Trypanosoma cruzi TCDM_04319 (Uncharacterized protein)

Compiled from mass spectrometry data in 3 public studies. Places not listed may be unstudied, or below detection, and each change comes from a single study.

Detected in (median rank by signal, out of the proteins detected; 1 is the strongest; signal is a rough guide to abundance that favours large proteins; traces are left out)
  cultured cells	no. 210 of 3200 (3 studies, 50 to 1200)
  cultured cells (Trypanosoma cruzi with Rattus norvegicus)	no. 240 of 3100 (1 study)
  cultured cells	no. 1300 of 1900 (1 study)

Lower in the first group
  metacyclic trypomastigotes vs epimastigotes, in Trypanosoma cruzi Sylvio X10 metacyclic trypomastigotes purified from culture vs Trypanosoma cruzi Sylvio X10 epimastigotes from axenic culture: 1.5× (n=4)
  amastigotes vs epimastigotes, in Trypanosoma cruzi Sylvio X10 amastigotes purified from infected H9-C2 cardiomyocyte cultures vs Trypanosoma cruzi Sylvio X10 epimastigotes from axenic culture: 2.1× (n=4)
  cell-derived trypomastigotes vs epimastigotes, in Trypanosoma cruzi Sylvio X10 cell culture-derived trypomastigotes from infected H9-C2 cardiomyocyte cultures vs Trypanosoma cruzi Sylvio X10 epimastigotes from axenic culture: 2.2× (n=4)